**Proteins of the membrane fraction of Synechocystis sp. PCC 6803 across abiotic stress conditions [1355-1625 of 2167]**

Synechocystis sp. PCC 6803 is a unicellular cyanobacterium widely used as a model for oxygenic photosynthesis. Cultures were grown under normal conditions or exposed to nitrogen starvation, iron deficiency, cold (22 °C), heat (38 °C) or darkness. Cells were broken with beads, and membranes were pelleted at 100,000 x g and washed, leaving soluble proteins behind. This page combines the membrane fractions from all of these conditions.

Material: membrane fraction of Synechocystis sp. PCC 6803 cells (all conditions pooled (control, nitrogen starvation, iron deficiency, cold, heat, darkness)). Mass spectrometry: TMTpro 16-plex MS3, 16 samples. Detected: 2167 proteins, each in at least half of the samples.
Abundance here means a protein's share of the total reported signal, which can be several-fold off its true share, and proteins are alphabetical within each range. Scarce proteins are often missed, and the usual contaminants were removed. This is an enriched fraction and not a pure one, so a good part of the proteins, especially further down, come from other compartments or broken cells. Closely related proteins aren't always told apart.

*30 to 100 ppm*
symbol	protein
aroB	3-dehydroquinate synthase
bioU	(S)-8-amino-7-oxononanoate synthase BioU
cbiX	Sirohydrochlorin cobaltochelatase
ccmK3	Carboxysome shell protein CcmK3
ccmP	Carboxysome shell protein CcmP
ccsA	Cytochrome c biogenesis protein CcsA
chlB	Light-independent protochlorophyllide reductase subunit B
cimA	(R)-citramalate synthase
coaE	Dephospho-CoA kinase
cphB	Cyanophycinase
crtB	15-cis-phytoene synthase
def	Peptide deformylase
dnaA	Chromosomal replication initiator protein DnaA
dxr	1-deoxy-D-xylulose 5-phosphate reductoisomerase
fabF	3-oxoacyl-[acyl-carrier-protein] synthase 2
fabZ	3-hydroxyacyl-[acyl-carrier-protein] dehydratase FabZ
fmt	Methionyl-tRNA formyltransferase
folD	Bifunctional protein FolD
folP	Dihydropteroate synthase
gloB	Hydroxyacylglutathione hydrolase
hisI	Histidine biosynthesis bifunctional protein HisIE
icd	Isocitrate dehydrogenase [NADP]
kdpA	Potassium-transporting ATPase potassium-binding subunit
lipA1	Lipoyl synthase 1
lpxA	Acyl-[acyl-carrier-protein]--UDP-N-acetylglucosamine O-acyltransferase
lysA	Diaminopimelate decarboxylase
miaB	tRNA-2-methylthio-N(6)-dimethylallyladenosine synthase
minE	Putative cell division topological specificity factor
moaC/mobA	Molybdenum cofactor biosynthesis bifunctional protein
murA	UDP-N-acetylglucosamine 1-carboxyvinyltransferase
murB	UDP-N-acetylenolpyruvoylglucosamine reductase
ndk	Nucleoside diphosphate kinase
nrdA	Ribonucleoside-diphosphate reductase subunit alpha
nrtD	Nitrate import ATP-binding protein NrtD
pxcA	Proton extrusion protein PxcA
pyrE	Orotate phosphoribosyltransferase
pyrF	Orotidine 5'-phosphate decarboxylase
rnc1	Ribonuclease 3 1
rnc2	Ribonuclease 3 2
rpaA	DNA-binding dual master transcriptional regulator RpaA
ruvA	Holliday junction branch migration complex subunit RuvA
secF	Protein translocase subunit SecF
sll0136	aminopeptidase P
sll0167	unknown protein
sll0172	periplasmic protein, function unknown
sll0178	Sll0178 protein
sll0195	probable ATP-dependent protease
sll0216	Sll0216 protein
sll0238	unknown protein
sll0240	ABC transporter ATP-binding protein
sll0281	unknown protein
sll0301	Sll0301 protein
sll0312	probable oligopeptides ABC transporter permease protein
sll0320	probable ribonuclease D
sll0380	probable glycosyltransferase
sll0395	phosphoglycerate mutase
sll0413	Sll0413 protein
sll0424	Sll0424 protein
sll0447	unknown protein
sll0513	Sll0513 protein
sll0514	Uncharacterized protein sll0514
sll0528	Putative zinc metalloprotease sll0528
sll0556	Na+/H+ antiporter
sll0558	Ycf53-like protein
sll0577	Sll0577 protein
sll0630	unknown protein
sll0645	unknown protein
sll0710	unknown protein
sll0733	unknown protein
sll0766	UPF0758 protein sll0766
sll0789	two-component response regulator OmpR subfamily
sll0816	Uncharacterized oxidoreductase sll0816
sll0827	Sll0827 protein
sll0837	periplasmic protein, function unknown
sll0875	Uncharacterized membrane protein sll0875
sll0887	putative modulator of DNA gyrase
sll0980	unknown protein
sll0995	Sll0995 protein
sll1045	mutator MutT protein
sll1064	Sll1064 protein
sll1103	integral membrane protein (large) of a TRAP-type permease that mediates sodium-dependent glutamate transport GtrB
sll1118	UPF0145 protein sll118
sll1132	unknown protein
sll1161	probable adenylate cyclase
sll1174	unknown protein
sll1222	Sll1222 protein
sll1231	mannosyltransferase
sll1308	probable oxidoreductase
sll1333	unknown protein
sll1353	two-component sensor histidine kinase
sll1387	serine/threonine protein phosphatase PppA
sll1429	unknown protein
sll1524	Sll1524 protein
sll1582	unknown protein
sll1606	Sll1606 protein
sll1612	folylpolyglutamate synthase
sll1623	ABC transporter ATP-binding protein
sll1632	Sll1632 protein
sll1636	ferripyochelin binding protein
sll1643	5-formyltetrahydrofolate cyclo-ligase
sll1666	DnaJ-like protein
sll1854	exodeoxyribonuclease III
sll1858	unknown protein
sll1934	Sll1934 protein
sll1995	Sll1995 protein
sll1998	putative transposase
sll7044	plasmid partition protein ParA homolog
sll7062	unknown protein
sll7065	unknown protein
sll7090	unknown protein
slr0001	Slr0001 protein
slr0023	unknown protein
slr0065	Slr0065 protein
slr0069	unknown protein
slr0091	aldehyde dehydrogenase
slr0152	serine/threonine protein kinase
slr0184	unknown protein
slr0208	peptidylprolyl isomerase
slr0209	unknown protein
slr0245	Uncharacterized protein slr0245
slr0262	unknown protein
slr0309	Uncharacterized methyltransferase slr0309
slr0328	Putative low molecular weight protein-tyrosine-phosphatase slr0328
slr0345	unknown protein
slr0354	ATP-binding protein of ABC transporter
slr0358	unknown protein
slr0459	Slr0459 protein
slr0468	unknown protein
slr0592	Slr0592 protein
slr0605	Slr0605 protein
slr0616	unknown protein
slr0635	Slr0635 protein
slr0643	Slr0643 protein
slr0697	5-oxoprolinase homolog
slr0708	periplasmic protein, function unknown
slr0782	L-amino acid dehydrogenase
slr0809	dTDP-glucose 4,6-dehydratase
slr0825	probable peptidase
slr0882	Slr0882 protein
slr0913	unknown protein
slr0923	Probable small ribosomal subunit protein cS23
slr0993	putative peptidase
slr1033	unknown protein
slr1034	Thylakoid-associated single-stranded DNA-binding protein slr1034
slr1071	unknown protein
slr1081	Slr1081 protein
slr1098	Slr1098 protein
slr1113	ATP-binding protein of ABC transporter
slr1117	Slr1117 protein
slr1142	Slr1142 protein
slr1149	ATP-binding protein of ABC transporter
slr1178	Slr1178 protein
slr1208	probable oxidoreductase
slr1229	sulfate permease
slr1340	unknown protein
slr1395	Slr1395 protein
slr1413	Slr1413 protein
slr1417	Uncharacterized protein slr1417
slr1428	Slr1428 protein
slr1436	unknown protein
slr1492	iron(III) dicitrate transport system substrate-binding protein
slr1495	Slr1495 protein
slr1507	Slr1507 protein
slr1556	2-hydroxyacid dehydrogenase homolog
slr1562	Probable glutaredoxin slr1562
slr1567	unknown protein
slr1588	two-component transcription regulator
slr1612	Slr1612 protein
slr1629	Uncharacterized RNA pseudouridine synthase slr1629
slr1644	Slr1644 protein
slr1657	PleD gene product
slr1694	expression activator appA homolog
slr1717	Uncharacterized protein slr1717
slr1747	cell death suppressor protein Lls1 homolog
slr1763	probable methyltransferase
slr1789	unknown protein
slr1809	unknown protein
slr1851	Uncharacterized protein slr1851
slr1854	unknown protein
slr1870	Slr1870 protein
slr1901	ATP-binding protein of ABC transporter
slr1907	Slr1907 protein
slr1959	unknown protein
slr2017	type 4 pilin-like protein, essential for motility
slr2052	Slr2052 protein
slr2072	L-threonine deaminase
slr2115	unknown protein
slr6095	type I restriction-modification system, M subunit (fragment)
slr6106	Slr6106 protein
slr7010	unknown protein
slr7080	unknown protein
ssl0294	UPF0426 protein ssl0294
ssl0788	Ssl0788 protein
ssl2781	Ssl2781 protein
ssr0692	Ssr0692 protein
suhB	Inositol-1-monophosphatase
thrC	Threonine synthase
trpE	Anthranilate synthase component 1
trpS	Tryptophan--tRNA ligase
tsaE	tRNA threonylcarbamoyladenosine biosynthesis protein TsaE
txlA	Thiol:disulfide interchange protein TxlA homolog
ureD	Urease accessory protein UreD
ureG	Urease accessory protein UreG

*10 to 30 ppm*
id	description
adk2	Adenylate kinase 2
aspC	Aspartate aminotransferase
cpcS1	Chromophore lyase CpcS/CpeS 1
ctaD	Cytochrome c oxidase subunit 1
folE	GTP cyclohydrolase 1
ispD	2-C-methyl-D-erythritol 4-phosphate cytidylyltransferase
mtnP	S-methyl-5'-thioadenosine phosphorylase
murQ	N-acetylmuramic acid 6-phosphate etherase
nadK1	NAD kinase 1
ndhD2	NAD(P)H-quinone oxidoreductase chain 4-2
pbsA2	Heme oxygenase 2
phaP	Phasin PhaP
preA	Prenyl transferase
prmA	Ribosomal protein L11 methyltransferase
psb34	Photosystem II assembly protein Psb34
pyk1	Pyruvate kinase 1
queC	7-cyano-7-deazaguanine synthase
rbfA	Ribosome-binding factor A
rnz	Ribonuclease Z
sll0021	probable exonuclease
sll0072	Sll0072 protein
sll0428	unknown protein
sll0484	ATP-binding protein of ABC transporter
sll0508	unknown protein
sll0586	Sll0586 protein
sll0760	hypothetical protein YCF38
sll0785	unknown protein
sll0829	Uncharacterized methyltransferase sll0829
sll1040	unknown protein
sll1084	Sll1084 protein
sll1127	1,4-dihydroxy-2-naphthoate synthase
sll1573	Sll1573 protein
sll1590	two-component sensor histidine kinase
sll1620	Sll1620 protein
sll1662	probable prephenate dehydratase
sll1959	probable inositol monophosphatase
sll2002	Sll2002 protein
sll5080	non-heme chloroperoxidase
sll7063	unknown protein
sll7087	unknown protein
slr0144	Slr0144 protein
slr0201	heterodisulfide reductase subunit B
slr0401	periplasmic polyamine-binding protein of ABC transporter
slr0493	similar to mannose-1-phosphate guanylyltransferase
slr0533	two-component sensor histidine kinase
slr0591	ribonucleoside-diphosphate reductase beta chain
slr0786	Methionine aminopeptidase B
slr0948	Slr0948 protein
slr1035	Slr1035 protein
slr1047	hypothetical protein
slr1052	Slr1052 protein
slr1107	unknown protein
slr1271	probable UDP-N-acetyl-D-mannosaminuronic acid transferase
slr1300	Uncharacterized protein slr1300
slr1336	Ca(2+)/H(+) antiporter
slr1547	Slr1547 protein
slr1591	Slr1591 protein
slr1651	ABC transporter ATP-binding protein
slr1660	Slr1660 protein
slr1686	Slr1686 protein
slr1704	Slr1704 protein
slr2143	L-cysteine/cystine lyase
slr5093	probable flavin-containing amine oxidase
sml0011	hypothetical protein
ssl2009	Thylakoid membrane protein ssl2009
ssr1528	Ssr1528 protein
trpD	Anthranilate phosphoribosyltransferase
tsaD	tRNA N6-adenosine threonylcarbamoyltransferase